Trypanosoma cruzi Tc00.1047053511731.60 glutamate--tRNA ligase [Q4D7F9]

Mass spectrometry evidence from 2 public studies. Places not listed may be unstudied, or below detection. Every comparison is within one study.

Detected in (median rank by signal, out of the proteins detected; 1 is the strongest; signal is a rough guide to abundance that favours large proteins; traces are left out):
* epimastigotes; rank 1200 of 7500 (1 study)
* amastigotes; rank 1500 of 4700 (1 study)
* cultured cells; rank 1200 of 1900 (1 study)